DG 14:1_16:0

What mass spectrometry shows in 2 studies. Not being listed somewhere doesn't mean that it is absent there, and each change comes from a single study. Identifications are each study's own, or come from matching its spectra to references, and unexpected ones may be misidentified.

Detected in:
* MCF-7 cells (Homo sapiens) — 1 study
* T-47D cells (Homo sapiens) — 1 study
* liver (Mus musculus) — 1 study

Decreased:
* human MCF-7 breast cancer cells; giredestrant (1 nM, 7 days) vs DMSO: 1.5× (n=4)
* human T-47D breast cancer cells; giredestrant plus palbociclib (7 days) vs DMSO: 1.5× (n=4)